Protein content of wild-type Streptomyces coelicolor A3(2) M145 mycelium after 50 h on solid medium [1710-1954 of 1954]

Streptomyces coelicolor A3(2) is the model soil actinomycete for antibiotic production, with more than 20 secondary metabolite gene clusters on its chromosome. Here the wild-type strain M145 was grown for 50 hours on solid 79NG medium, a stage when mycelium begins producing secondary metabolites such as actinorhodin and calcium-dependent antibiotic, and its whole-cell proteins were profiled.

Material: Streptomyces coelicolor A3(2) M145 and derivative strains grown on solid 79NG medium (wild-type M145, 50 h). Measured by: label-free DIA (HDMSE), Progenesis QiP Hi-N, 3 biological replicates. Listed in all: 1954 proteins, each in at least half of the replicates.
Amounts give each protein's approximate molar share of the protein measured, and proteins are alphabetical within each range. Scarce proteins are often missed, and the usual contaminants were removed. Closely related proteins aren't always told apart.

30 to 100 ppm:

| gene | accession | description |
| --- | --- | --- |
| actIII | P16544 | Putative ketoacyl reductase |
| argR | Q9L1A5 | Arginine repressor |
| atpB | Q9K4D8 | ATP synthase subunit a |
| bldKC | Q93IU1 | BldKC_ putative ABC transport system integral membrane protein |
| coaX | Q9X8N6 | Type III pantothenate kinase |
| cprB | Q7AKF2 | A-factor receptor homolog |
| cvnB1 | O86524 | Roadblock/LAMTOR2 domain-containing protein |
| cvnB2 | O86521 | Roadblock/LAMTOR2 domain-containing protein |
| cvnD13 | Q9ADJ3 | ATP/GTP-binding protein |
| cvnD2 | O86519 | ATP/GTP binding protein |
| cvnD9 | Q9RJ74 | ATP-GTP binding protein |
| def1 | Q9RD27 | Peptide deformylase 1 |
| dnaG | Q9S1N4 | DNA primase |
| dpsA | Q9R408 | DNA-binding protein |
| era | Q9RDF2 | GTPase Era |
| fabH1 | P72392 | Beta-ketoacyl-[acyl-carrier-protein] synthase III 1 |
| fbiC | Q9KZZ7 | FO synthase |
| galT | Q9K3S6 | Galactose-1-phosphate uridylyltransferase |
| iclR | Q9RKU6 | Transcriptional regulator for glyoxylate bypass |
| korSA | Q9X8D2 | KorSA_ regulatory protein |
| moaB | Q9RKA9 | Molybdenum cofactor biosynthesis protein (Putative secreted protein) |
| nrdR | O69980 | Transcriptional repressor NrdR |
| nuoD1 | Q9X853 | NADH-quinone oxidoreductase subunit D 1 |
| panD | P58286 | Aspartate 1-decarboxylase |
| pgi1 | O88015 | Glucose-6-phosphate isomerase 1 |
| pgm2 | Q9RDL0 | Phosphoglycerate mutase |
| pheA | Q9ZBX0 | Prephenate dehydratase |
| pkaB | P54740 | Serine/threonine-protein kinase PkaB |
| proC | Q9X8G1 | Pyrroline-5-carboxylate reductase |
| prsI | Q9RIS7 | Putative regulator of SigI |
| pxpA | Q9RL45 | 5-oxoprolinase subunit A |
| qcrC | Q9X808 | Cytochrome bc1 complex cytochrome c subunit |
| redW | O54143 | L-prolyl-[peptidyl-carrier protein] dehydrogenase |
| rpsF | Q9X8U2 | Small ribosomal subunit protein bS6 |
| SCH1029c1 | Q9X8R8 | Aldose 1-epimerase |
| SCO0179 | Q9RIY6 | Zinc-containing dehydrogenase |
| SCO0229 | Q9S1R2 | Oxidoreductase (Putative secreted protein) |
| SCO0250 | Q9S1P1 | Transcriptional regulator |
| SCO0310 | Q9RL08 | TetR-family transcriptional regulator |
| SCO0357 | Q9RJV3 | Probable GntR-family regulator (Putative secreted protein) |
| SCO0391 | Q9RJJ7 | Transferase |
| SCO0394 | Q9RJJ4 | PIG-L family deacetylase |
| SCO0421 | Q9RJR5 | Two-component response regulator |
| SCO0681 | Q9RK35 | Ferredoxin/ferredoxin-NADP reductase (Putative secreted protein) |
| SCO0906 | Q9RD05 | Pyridoxamine 5'-phosphate oxidase putative domain-containing protein |
| SCO0907 | Q9RD04 | Dehydrogenase |
| SCO1013 | Q9EX27 | Mut-like protein |
| SCO1090 | Q9K3Q8 | Phosphodiesterase |
| SCO1112 | Q9EX14 | Oxidoreductase |
| SCO1145 | Q9EWY1 | MarR-family regulator |
| SCO1183 | Q9RJY7 | ATPase dynein-related AAA domain-containing protein |
| SCO1224 | Q9FC89 | Sugar-phosphate isomerase |
| SCO1229 | Q9FCD8 | Reductase |
| SCO1351 | Q9K3Y2 | Large transcriptional regulator |
| SCO1390 | Q9KZP2 | PTS system sugar phosphotransferase component IIA |
| SCO1425 | Q9RKY4 | AsnC-family transcriptional regulatory protein |
| SCO1467 | Q9L0Z2 | VWFA domain-containing protein |
| SCO1557 | Q9L1C5 | Lipoprotein |
| SCO1657 | Q9EWH3 | Methionine synthase |
| SCO1726 | Q9S2A4 | ATPase |
| SCO1790 | Q9S210 | Tetratricopeptide repeat protein |
| SCO1808 | Q9S281 | Phosphoserine phosphatase |
| SCO1896 | Q9X9X6 | NAD-dependent epimerase/dehydratase domain-containing protein |
| SCO1933 | Q9XAC3 | Uncharacterized protein |
| SCO1960 | Q9Z505 | Hydrolase |
| SCO1989 | Q9S2L4 | Probable proline iminopeptidase |
| SCO2020 | Q9S2I3 | SprT-like domain-containing protein |
| SCO2080 | Q9S2X1 | Pyridoxal phosphate homeostasis protein |
| SCO2281 | Q9RKP7 | Two-component system response-regulator |
| SCO2519 | Q9L2G4 | Integral membrane protein |
| SCO2531 | Q9L2L6 | Beta-glucosidase |
| SCO2637 | Q9L1Z8 | Serine protease (Putative secreted protein) |
| SCO2788 | Q9L066 | HU family DNA-binding protein |
| SCO2968 | Q9L1S7 | Cell division protein FtsX |
| SCO3048 | Q93J54 | Membrane protein |
| SCO3155 | Q9RKD2 | Uncharacterized protein |
| SCO3193 | Q9KYV2 | P1 family peptidase |
| SCO3249 | Q9Z4Y2 | Acyl carrier protein |
| SCO3273 | Q9X8E6 | CopG family transcriptional regulator |
| SCO3298 | Q9X890 | Oxidoreductase |
| SCO3312 | Q9WX22 | SRPBCC family protein |
| SCO3316 | Q9WX18 | Dehydrogenase |
| SCO3325 | Q9WX09 | Phospholipid/glycerol acyltransferase domain-containing protein |
| SCO3346 | Q9X8G9 | Transcriptional regulator |
| SCO3349 | Q9X8H2 | Probable redox regulatory protein SCO3349 |
| SCO3421 | Q9X8K0 | HTH cro/C1-type domain-containing protein |
| SCO3574 | Q9XA39 | Epoxide hydrolase |
| SCO3820 | Q9XA57 | non-specific serine/threonine protein kinase |
| SCO3939 | Q9ZBZ1 | VWFA domain-containing protein |
| SCO3998 | Q9ADQ7 | PQQ-binding-like beta-propeller repeat protein |
| SCO4069 | Q9RKL3 | Integral membrane protein |
| SCO4076 | Q9RKK8 | LSR2-like protein |
| SCO4084 | Q9RKK0 | Bacterial SCP orthologue domain-containing protein |
| SCO4130 | Q9KYE0 | Integral membrane protein |
| SCO4156 | Q9KZU5 | Two-component systen response regulator |
| SCO4196 | Q9FCH3 | Organophosphate acid anhydrase |
| SCO4230 | Q9L0R1 | Response regulator |
| SCO4242 | Q9L0P9 | Membrane protein |
| SCO4248 | Q9L0P3 | Phage tail protein |
| SCO4256 | Q9L0N5 | Hydrolytic protein |
| SCO4293 | Q9KXU8 | Threonine synthase |
| SCO4311 | Q9KXT0 | N-acetyltransferase domain-containing protein |
| SCO4577 | Q9XAR9 | DNA helicase |
| SCO4593 | Q9F2W8 | NAD(P)-binding domain-containing protein |
| SCO4651 | P41109 | Putative lipoprotein SCO4651 |
| SCO4797 | Q9KY67 | ATP-dependent DNA helicase |
| SCO4911 | Q9EWU9 | non-specific serine/threonine protein kinase |
| SCO4927 | Q9EWV9 | biotin--[biotin carboxyl-carrier protein] ligase |
| SCO4984 | Q93JL0 | Aminotransferase |
| SCO5146 | Q9FBL2 | Methyltransferase |
| SCO5156 | Q9FBK2 | Uncharacterized protein |
| SCO5198 | Q9FCJ0 | Nudix hydrolase domain-containing protein |
| SCO5256 | Q9F3K9 | Zinc finger CGNR domain-containing protein |
| SCO5407 | Q9L2B3 | AIM24 family protein |
| SCO5455 | Q9L1F0 | Two-component system response regulator |
| SCO5508 | Q9Z571 | Oxidoreductase |
| SCO5546 | O86527 | Fumarylacetoacetate hydrolase family protein |
| SCO5557 | O86538 | 2-phospho-L-lactate guanylyltransferase |
| SCO5613 | O69901 | Uncharacterized protein |
| SCO5644 | O86755 | Uncharacterized protein |
| SCO5650 | O86749 | Membrane protein |
| SCO5666 | Q8CJQ9 | Aldehyde dehydrogenase |
| SCO5724 | O86643 | ESAT-6-like protein |
| SCO5751 | O86811 | Membrane protein |
| SCO5943 | O54172 | Hydrolase |
| SCO6002 | Q93RY9 | Membrane protein |
| SCO6062 | Q9X829 | ABC transporter ATP-binding subunit |
| SCO6155 | Q9ZBT3 | Pyruvate dehydrogenase |
| SCO6177 | Q9ZBN2 | SRPBCC family protein |
| SCO6285 | Q93S04 | Acyl-CoA carboxylase subunit epsilon |
| SCO6290 | Q93RY2 | (2Fe-2S)-binding protein |
| SCO6300 | Q93RU1 | Secreted hydrolase |
| SCO6308 | Q93RT3 | Hydrolase |
| SCO6536 | O86718 | SAM-dependent methyltransferase |
| SCO6639 | O86685 | ATP/GTP binding protein |
| SCO6717 | Q9XAL3 | Acyl-[acyl-carrier protein] desaturase |
| SCO6725 | Q9X7N1 | YCII-related domain-containing protein |
| SCO6752 | Q8CJL9 | Integral membrane transferase |
| SCO6759 | Q9X7V4 | Phytoene synthase |
| SCO6769 | Q9X7W4 | Probable aminotransferase |
| SCO6789 | Q9X7Y4 | 3-hydroxyacyl-CoA dehydrogenase |
| SCO6804 | Q9L228 | MmcQ/YjbR family DNA-binding protein |
| SCO6862 | Q9L1Q3 | Uncharacterized protein |
| SCO6952 | Q9KZD7 | RelA/SpoT domain-containing protein |
| SCO7191 | Q9FBZ1 | Secreted protein |
| SCO7266 | Q9X7T4 | 3-oxoacyl-[acyl-carrier protein] reductase |
| SCO7300 | Q9K4L4 | DUF4032 domain-containing protein |
| SCO7320 | Q9K4J4 | PPM-type phosphatase domain-containing protein |
| SCO7327 | Q9KY11 | histidine kinase |
| SCO7518 | Q93J02 | TetR-family transcriptional regulatory protein |
| SCO7540 | Q9KYY9 | CBS domain-containing protein |
| SCO7584 | Q9F391 | Transcriptional regulator |
| tadA | Q9AK79 | tRNA-specific adenosine deaminase |
| tal1 | O88018 | Transaldolase 1 |
| tatA | Q9RJ68 | Sec-independent protein translocase protein TatA |
| yidC | O54569 | Membrane protein insertase YidC |

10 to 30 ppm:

| gene | protein id | protein name |
| --- | --- | --- |
| arsJ | Q9R3P2 | Anti anti sigma factor |
| bioB | Q9FCC3 | Biotin synthase |
| ecrE2 | O69816 | Putative two-component regulator |
| egtC | Q9RCZ9 | Gamma-glutamyl-hercynylcysteine sulfoxide hydrolase |
| gcvH | O86566 | Glycine cleavage system H protein |
| glpF | P19255 | Probable glycerol uptake facilitator protein |
| nfi | Q9X7N2 | Endonuclease V |
| prmC | Q9K4E3 | Release factor glutamine methyltransferase |
| recR | Q9XAI4 | Recombination protein RecR |
| rimM | P0A4D3 | Ribosome maturation factor RimM |
| SCO0270 | Q9RK92 | Lanthionine synthetase C family protein |
| SCO0702 | Q7AKR8 | Regulator |
| SCO0915 | Q9RCZ5 | Dodecin domain-containing protein |
| SCO1122 | Q9EX04 | Regulatory protein |
| SCO1156 | Q9KZI9 | Pyridoxamine 5'-phosphate oxidase putative domain-containing protein |
| SCO1247 | Q9FCC0 | Methyltransferase type 11 domain-containing protein |
| SCO1377 | Q9AK85 | Molibdenum binding protein |
| SCO1612 | O88069 | Aldehyde dehydrogenase |
| SCO1737 | Q9S293 | Cupin 2 conserved barrel domain-containing protein |
| SCO1755 | Q9EWX1 | Transferase |
| SCO1820 | Q9RJ48 | Integral membrane protein |
| SCO2267 | Q9RKR1 | Probable heme oxygenase |
| SCO2301 | Q9L012 | GTP cyclohydrolase 1 type 2 homolog |
| SCO2340 | Q9KXI0 | DnaJ homologue subfamily C member 28 conserved domain-containing protein |
| SCO2794 | Q9F3I7 | LacI-family transcriptional regulatory protein |
| SCO2893 | Q9KZR0 | DUF1707 domain-containing protein |
| SCO3157 | Q9RKD0 | Penicillin-binding protein (Putative secreted protein) |
| SCO3247 | Q9Z4Y4 | Acyl CoA oxidase |
| SCO3390 | Q9X851 | Two component sensor kinase |
| SCO3640 | Q9X8Q7 | Two-component system regulator |
| SCO3662 | Q9KYQ8 | Rieske domain-containing protein |
| SCO3664 | Q9KYQ6 | Regulatory protein |
| SCO3676 | Q9X8V8 | Integral membrane protein |
| SCO3684 | Q9X8W6 | Secreted protein |
| SCO3794 | Q9F324 | Glycosyl transferase |
| SCO3886 | Q9S6U0 | Partitioning or sporulation protein |
| SCO4109 | Q8CJU8 | Oxidoreductase |
| SCO4152 | Q9KZU9 | Secreted 5'-nucleotidase |
| SCO4158 | Q05954 | Uncharacterized HTH-type transcriptional regulator SCO4158 |
| SCO4247 | Q9L0P4 | LysM domain-containing protein |
| SCO4260 | Q8CJU2 | Pvc16 N-terminal domain-containing protein |
| SCO4489 | Q9KYP4 | Membrane protein |
| SCO4821 | Q9K3J9 | FHA domain-containing protein |
| SCO4826 | Q9K3J4 | Membrane protein |
| SCO4853 | Q9KZ93 | VOC domain-containing protein |
| SCO4899 | Q9AK27 | SalK |
| SCO5197 | Q9FCJ1 | AIM24 family protein |
| SCO5832 | O70008 | Citrate synthase |
| SCO5855 | O50529 | DNA-binding protein |
| SCO5866 | O54132 | Membrane protein |
| SCO5982 | Q93JE5 | Regulator |
| SCO5983 | Q93JE4 | Fatty acid-CoA ligase |
| SCO6154 | Q9ZBT4 | Protein phosphatase 2C domain-containing protein |
| SCO6196 | Q9Z5A6 | Long-chain-fatty-acid-CoA ligase |
| SCO6445 | Q9ZBG8 | inositol-phosphate phosphatase |
| SCO6648 | O86694 | Dehydrogenase |
| SCO6650 | O86696 | 6-carboxy-5_6_7_8-tetrahydropterin synthase |
| SCO6812 | Q9L220 | ArsR-family transcriptional regulator |
| SCO7032 | Q9L023 | Bacterial bifunctional deaminase-reductase C-terminal domain-containing protein |
| SCO7100 | Q9FC86 | Oxidoreductase |
| SCO7112 | Q9FC74 | ECF-family RNA polymerase sigma factor |
| SCO7227 | Q9K458 | Secreted protein |
| SCO7258 | Q9X7U1 | CMP/dCMP-type deaminase domain-containing protein |
| SCO7322 | Q8CJK4 | Anti-sigma factor |
| SCO7353 | Q9KYN2 | Thioredoxin domain-containing protein |
| SCO7519 | Q93J01 | Sugar acetyltransferase |
| SCO7753 | Q8CJJ1 | HTH marR-type domain-containing protein |

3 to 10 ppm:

| gene name | accession | name |
| --- | --- | --- |
| gvpF | Q9ZC12 | Gas vesicle synthesis protein |
| hisB | P16247 | Imidazoleglycerol-phosphate dehydratase |
| katA2 | Q9EWJ4 | Catalase |
| redH | Q8CJQ2 | Phosphoenolpyruvate-utilizing enzyme |
| SCO0584 | Q9RJQ6 | Cytochrome P450 |
| SCO1611 | O88068 | Dehydrogenase |
| SCO1691 | Q9S261 | TetR transcriptional regulator |
| SCO2097 | Q9S2V9 | Membrane protein |
| SCO3966 | Q93J40 | Secreted protein |
| SCO4323 | Q9KXN4 | Hydrolase |
| SCO6318 | Q93RS6 | TerD domain-containing protein |
| SCO6424 | O69818 | histidine kinase |
| SCO7630 | Q9F3Q7 | Isomerase |
| scoF4 | Q9KXU6 | Cold shock protein |

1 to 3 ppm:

| gene | accession | protein |
| --- | --- | --- |
| SCO0222 | Q9S1R9 | Acetyltransferase |
| SCO1893 | Q9X9X9 | Lyase |

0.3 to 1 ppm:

| gene name | protein id | name |
| --- | --- | --- |
| glnA4 | O88070 | Gamma-glutamylethanolamide synthetase GlnA4 |
| nuoM | Q9XAR6 | NuoM_ NADH dehydrogenase subunit |
| pup | Q7AKQ4 | Prokaryotic ubiquitin-like protein Pup |
| SCO0199 | Q9RI47 | Alcohol dehydrogenase |

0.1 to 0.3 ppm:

| gene | accession | protein |
| --- | --- | --- |
| SCO3156 | Q9RKD1 | Penicillin-binding protein (Putative secreted protein) |

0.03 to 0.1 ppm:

| gene | accession | protein name |
| --- | --- | --- |
| SCO2250 | Q9RDR7 | Metallo-beta-lactamase domain-containing protein |